Title: Homo sapiens ARMC1 (Armadillo repeat-containing protein 1) (entries 1 to 212 of 636)

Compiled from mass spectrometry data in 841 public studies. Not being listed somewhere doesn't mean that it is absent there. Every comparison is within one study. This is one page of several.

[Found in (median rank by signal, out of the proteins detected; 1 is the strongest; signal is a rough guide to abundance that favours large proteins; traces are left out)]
patient-derived tumoroids | rank 1100 of 6600 (1 study)
HMy2.C1R cells | rank 1200 of 7700 (1 study)
epithelial cells | rank 730 of 2900 (1 study)
telencephalic organoids | rank 1100 of 5900 (1 study)
iPSC-derived dopaminergic neurons | rank 1300 of 8800 (1 study)
differentiated neural progenitor cells | rank 1100 of 5900 (1 study)
right ventricle myocardium | rank 770 of 2600 (1 study)
temporal cortex | rank 1000 of 4800 (2 studies, 950 to 1100)
germinal vesicle oocytes | rank 1200 of 6000 (1 study)
2-cell embryo | rank 1200 of 6100 (1 study)
KM12SM cells | rank 1300 of 6700 (1 study)
AMO-1 cells | rank 1200 of 5300 (1 study)
VL-17A cells | rank 1300 of 6100 (1 study)
H460 cells | rank 1300 of 6500 (1 study)
entorhinal cortex | rank 1200 of 4800 (1 study)
SK-MEL-239 cells | rank 1200 of 4700 (1 study)
pancreatic cancer cells | rank 1600 of 7000 (2 studies, 1300 to 1800)
endometrium | rank 1200 of 4000 (1 study)
cultured adipocytes | rank 1500 of 6000 (1 study)
EGI-1 cells | rank 1500 of 5800 (1 study)
induced hepatocytes | rank 1500 of 5900 (1 study)
synovial membrane | rank 1600 of 7000 (1 study)
organotypic epidermis | rank 1600 of 6700 (1 study)
left ventricle | rank 1400 of 5000 (5 studies, 900 to 1800)
AC16 cells (Homo sapiens with Severe acute respiratory syndrome coronavirus 2) | rank 1300 of 4400 (1 study)
HT-29 cells | rank 1800 of 8300 (4 studies, 920 to 2900)
prefrontal cortex | rank 1900 of 8500 (1 study)
prostate cancer cells | rank 2000 of 9600 (1 study)
NCI-H660 cells | rank 2000 of 9500 (1 study)
substantia nigra | rank 1500 of 5000 (2 studies, 1400 to 1500)
melanoma tumor | rank 1100 of 2700 (1 study)
Merkel cell carcinoma xenograft tumor (Homo sapiens with Mus musculus) | rank 2200 of 11000 (1 study)
KM12C cells | rank 1700 of 6800 (1 study)
iPSC-derived cardioids | rank 1400 of 4600 (1 study)
HCC1937 cells | rank 1400 of 4100 (1 study)
T-ALL cells | rank 1500 of 4800 (2 studies, 990 to 2000)
iPSC-derived midbrain progenitor cells | rank 1800 of 6700 (1 study)
sensorimotor cortex | rank 1300 of 3200 (1 study)
LP-1 cells | rank 2000 of 8100 (1 study)
QBI-293 cells | rank 1900 of 7000 (1 study)
CA1 region of hippocampus | rank 1600 of 5300 (1 study)
pheochromocytoma cells | rank 1300 of 3600 (1 study)
brainstem | rank 1400 of 4000 (1 study)
PEO1 cells | rank 1800 of 6300 (1 study)
left ventricle myocardium | rank 1200 of 2700 (2 studies, 690 to 1700)
HMC3 cells | rank 2000 of 8100 (2 studies, 970 to 3100)
NCI-H1650 cells | rank 1300 of 3300 (1 study)
PeTa cells | rank 1400 of 3700 (1 study)
bile duct | rank 1600 of 4600 (1 study)
HepaRG cells | rank 1100 of 2400 (1 study)
SK-N-BE(2) cells | rank 1900 of 6600 (2 studies, 1500 to 2200)
AC16 cells | rank 1800 of 6500 (2 studies, 1600 to 2100)
articular chondrocytes | rank 2000 of 7200 (1 study)
frontal cortex | rank 1500 of 3900 (4 studies, 940 to 2100)
SW620 cells | rank 1900 of 6700 (4 studies, 1400 to 2500)
iPSC-derived midbrain dopaminergic neurons | rank 2000 of 6800 (2 studies, 1600 to 2300)
tumor | rank 1900 of 6200 (1 study)
trophectoderm-like cells | rank 2200 of 8600 (1 study)
left atrium | rank 1700 of 5300 (1 study)
UPMM2 cells | rank 1300 of 3000 (1 study)
neurons | rank 1800 of 5800 (1 study)
A549 cells (Homo sapiens with Severe acute respiratory syndrome coronavirus 2) | rank 1600 of 4500 (3 studies, 1600 to 3200)
MOLM-13 cells | rank 1900 of 5800 (3 studies, 1400 to 3200)
middle temporal gyrus | rank 1400 of 3200 (1 study)
hippocampal graft (Homo sapiens with Mus musculus) | rank 2100 of 7600 (1 study)
type 2 skeletal muscle fibers | rank 1100 of 1900 (1 study)
B-ALL cells | rank 1100 of 1800 (1 study)
MV4-11 cells | rank 2000 of 6700 (5 studies, 1100 to 3100)
heart left ventricle | rank 1800 of 5500 (3 studies, 800 to 1900)
neural stem cells | rank 2300 of 8400 (2 studies, 2100 to 2500)
blood platelets | rank 1600 of 4100 (1 study)
NB1 cells | rank 2300 of 8300 (2 studies, 1900 to 2600)
SW1463 cells | rank 2300 of 8600 (1 study)
parietal cortex | rank 1500 of 3700 (1 study)
OE19 cells | rank 1400 of 3200 (1 study)
dentate gyrus | rank 1800 of 4900 (1 study)
WaGa cells (Homo sapiens with Merkel cell polyomavirus) | rank 1600 of 4200 (1 study)
myocardium | rank 1400 of 2800 (1 study)
MRC-5 cells (Homo sapiens with Simian adenovirus Y25 with Severe acute respiratory syndrome coronavirus 2) | rank 2000 of 5900 (1 study)
pluripotent stem cells | rank 1900 of 5600 (1 study)
double-positive cells | rank 2000 of 5800 (1 study)
right atrium | rank 1900 of 5200 (2 studies, 1700 to 2100)
OVCAR-3 cells | rank 2400 of 8700 (2 studies, 2300 to 2500)
blastocyst | rank 2000 of 5800 (1 study)
OV231 cells | rank 2200 of 7200 (1 study)
white matter | rank 2200 of 6900 (1 study)
temporal lobe | rank 1600 of 3800 (1 study)
BT-474 cells | rank 2000 of 5800 (4 studies, 1900 to 3400)
SW480 cells | rank 2300 of 7400 (6 studies, 1800 to 3500)
VCaP cells | rank 2100 of 6300 (2 studies, 2000 to 2200)
HEK293A cells | rank 1700 of 4400 (1 study)
interventricular septum | rank 1900 of 5400 (1 study)
MKN45 cells | rank 1300 of 2400 (1 study)
T24 cells | rank 2000 of 5700 (3 studies, 950 to 2400)
neural progenitor cells | rank 2200 of 7300 (3 studies, 1700 to 2700)
MCF10A cells | rank 2200 of 6800 (6 studies, 2100 to 3700)
MelJuSo cells | rank 2200 of 6700 (1 study)
skin organoid epidermis | rank 2200 of 7100 (1 study)
jejunal enterocytes | rank 2100 of 6200 (1 study)
DLD-1 cells | rank 2300 of 7800 (4 studies, 1800 to 2400)
cerebral cortex | rank 2000 of 5500 (4 studies, 1700 to 3000)
iPSC-derived neuronal cells | rank 2300 of 7600 (1 study)
medulloblastoma tumor | rank 2400 of 8300 (1 study)
pancreatic islets | rank 2200 of 6900 (1 study)
NUGC-4 cells | rank 1300 of 2300 (1 study)
A673 cells | rank 2100 of 5900 (2 studies)
heart | rank 1800 of 4200 (3 studies, 680 to 2200)
microglia | rank 2300 of 7200 (1 study)
HAP1 cells | rank 2300 of 7100 (11 studies, middle half 1800 to 2500)
UM-UC-3 cells | rank 2000 of 5200 (1 study)
adrenal gland | rank 2300 of 6900 (2 studies, 1400 to 3200)
SCC-25 cells | rank 1600 of 3300 (1 study)
colorectal cancer organoids | rank 2200 of 6300 (2 studies, 1400 to 2900)
bladder cancer cell lines | rank 1900 of 4900 (1 study)
diffuse intrinsic pontine glioma cells | rank 1600 of 3300 (1 study)
subcutaneous adipose tissue | rank 1900 of 4800 (2 studies, 1100 to 2700)
paraganglioma | rank 1600 of 3500 (1 study)
cultured cancer cells | rank 2500 of 8300 (1 study)
HSC-6 cells | rank 1600 of 3200 (1 study)
NCI-H23 cells | rank 2200 of 6100 (2 studies, 1900 to 2400)
aortic smooth muscle cells | rank 2000 of 5300 (1 study)
K562 cells | rank 2200 of 6100 (21 studies, middle half 1900 to 2500)
perirhinal cortex | rank 2000 of 4900 (1 study)
HT-1080 cells | rank 2500 of 8200 (3 studies, 2000 to 2900)
MCF7 and T47D cells | rank 2400 of 7400 (1 study)
glioblastoma stem cells | rank 1400 of 2500 (1 study)
iPSC-derived cardiomyocytes | rank 2200 of 6200 (5 studies, 1700 to 2600)
mobilized peripheral blood CD34+ cells | rank 2600 of 8300 (1 study)
adrenal medulla | rank 1400 of 2400 (1 study)
PC-3 cells | rank 2300 of 6400 (9 studies, middle half 1700 to 2600)
UPMM3 cells | rank 1600 of 3200 (1 study)
testis | rank 2200 of 5700 (1 study)
nasal mucosa | rank 1800 of 4000 (1 study)
451Lu cells | rank 1800 of 4000 (1 study)
mesangial cells | rank 2400 of 6800 (1 study)
KURAMOCHI cells | rank 2000 of 5100 (1 study)
bone marrow plasma cells | rank 2000 of 4900 (2 studies, 1100 to 3000)
A549-ACE2 cells (Homo sapiens with Severe acute respiratory syndrome-related coronavirus) | rank 2200 of 5700 (1 study)
hippocampus | rank 1900 of 4200 (3 studies, 1300 to 2500)
anterior lens capsule | rank 2100 of 5500 (1 study)
A431 cells | rank 2600 of 7900 (3 studies, 1800 to 3600)
EBC-1 cells | rank 2400 of 7100 (1 study)
JHOC-5 cells | rank 2400 of 6900 (2 studies)
H1299 cells | rank 2500 of 7500 (2 studies, 2200 to 2900)
induced neurons | rank 2500 of 7600 (3 studies, 2400 to 4000)
OVCAR-8 cells | rank 2300 of 6300 (2 studies, 2000 to 2700)
iPSC-derived astrocytes | rank 2400 of 6800 (4 studies, 1600 to 4400)
A549-ACE2 cells (Homo sapiens with Severe acute respiratory syndrome coronavirus 2) | rank 2200 of 5700 (1 study)
imBMEP-A cells | rank 1700 of 3500 (1 study)
KYSE-270 cells | rank 2700 of 8300 (1 study)
OECM-1 cells | rank 2400 of 6700 (1 study)
RH36 cells | rank 1900 of 4300 (1 study)
olfactory bulb | rank 1600 of 3000 (2 studies, 1600 to 1700)
NIH:OVCAR-3 cells | rank 2100 of 4900 (1 study)
SK-N-BE(2)-C cells | rank 2000 of 4700 (1 study)
LNCaP AI cells | rank 2400 of 6700 (1 study)
skeletal muscle | rank 1900 of 4200 (5 studies, 1400 to 3000)
cerebellum | rank 1800 of 3700 (5 studies, 1400 to 2100)
Caco-2 cells | rank 2100 of 4900 (6 studies, 1300 to 4900)
NT2-D1 cells | rank 2100 of 4800 (1 study)
KM12L4a cells | rank 2200 of 5600 (1 study)
coronary artery endothelial cells | rank 2100 of 4700 (3 studies, 1700 to 2600)
HEK293 cells | rank 2500 of 6900 (35 studies, middle half 2100 to 3200)
renal proximal tubular epithelial cells | rank 2600 of 7500 (1 study)
TT cells | rank 2700 of 8100 (1 study)
endothelial colony forming cells | rank 2800 of 8300 (1 study)
leukemic stem/progenitor cells | rank 2700 of 7800 (1 study)
cerebral organoids | rank 2400 of 6500 (4 studies, 1900 to 2600)
HaCaT cells | rank 2600 of 7100 (4 studies, 1800 to 4200)
BT-549 cells | rank 2600 of 7000 (3 studies, 2300 to 3900)
HepG2 cells | rank 2600 of 7000 (16 studies, middle half 2400 to 3600)
ChiPS4 cells | rank 1900 of 3900 (1 study)
LPS141 cells | rank 2500 of 6600 (1 study)
brain | rank 2200 of 4900 (4 studies, 1600 to 2600)
MRC-5 cells | rank 2400 of 5900 (1 study)
SK-N-SH cells (Homo sapiens with Severe acute respiratory syndrome coronavirus 2) | rank 2100 of 4600 (1 study)
adipose tissue mast cells | rank 1700 of 3000 (1 study)
exocrine pancreas | rank 2600 of 6700 (1 study)
CaOV3 cells | rank 2200 of 5000 (1 study)
DU145 cells | rank 2500 of 6200 (2 studies, 2200 to 2800)
prostate cancer organoids | rank 2600 of 7100 (1 study)
Huh7 cells (Homo sapiens with Severe acute respiratory syndrome coronavirus 2) | rank 2400 of 5900 (2 studies, 1600 to 3200)
induced pluripotent stem cells | rank 2700 of 7700 (14 studies, middle half 2300 to 3200)
SK-N-BE(2) cells (Homo sapiens with Human alphaherpesvirus 3) | rank 2300 of 5600 (1 study)
HEL92.1.7 cells | rank 2400 of 5800 (1 study)
enteroids | rank 2500 of 6300 (1 study)
MDA-MB-468 cells | rank 2500 of 6200 (4 studies, 1900 to 5700)
muscle-tendon tissue | rank 1700 of 3000 (1 study)
Jurkat cells | rank 2600 of 6500 (14 studies, middle half 1800 to 3200)
T47D cells | rank 2200 of 4800 (7 studies, 1200 to 3000)
A375 cells | rank 2400 of 5900 (10 studies, middle half 2200 to 2800)
HK-2 cells (Homo sapiens with Severe acute respiratory syndrome coronavirus 2) | rank 2100 of 4300 (1 study)
Ramos cells | rank 2400 of 5500 (4 studies, 1400 to 2700)
Hs 578T cells | rank 2400 of 5600 (2 studies, 1800 to 3000)
MM.1S cells | rank 2400 of 5600 (8 studies, middle half 1700 to 2700)
NCI-H2030 cells | rank 2400 of 5600 (2 studies, 2100 to 2700)
hepatocytes | rank 2100 of 4300 (6 studies, 1900 to 2700)
differentiated neurons | rank 1800 of 3200 (1 study)
RD cells | rank 2800 of 7700 (2 studies, 2100 to 3500)
urinary bladder | rank 2200 of 4600 (1 study)
A549 cells (Homo sapiens with Influenza B virus) | rank 2400 of 5300 (1 study)
UPMD2 cells | rank 1800 of 3200 (1 study)
Purkinje cells | rank 1900 of 3400 (1 study)
SK-BR-3 cells | rank 2400 of 5600 (3 studies, 2000 to 2500)
renal proximal tubular epithelial cells (Homo sapiens with BK polyomavirus) | rank 2800 of 7500 (1 study)
lymphoma cell lines | rank 3100 of 9100 (1 study)
cultured breast cell line | rank 2700 of 6900 (1 study)
breast tumor | rank 2200 of 4700 (4 studies, 1300 to 3000)
lung adenocarcinoma cells | rank 2700 of 7100 (2 studies, 2200 to 3200)
A549 cells (Homo sapiens with Simian adenovirus Y25 with Severe acute respiratory syndrome coronavirus 2) | rank 2600 of 6400 (1 study)
BE(2)-C cells | rank 2400 of 5400 (2 studies)
H4 cells | rank 2300 of 5100 (1 study)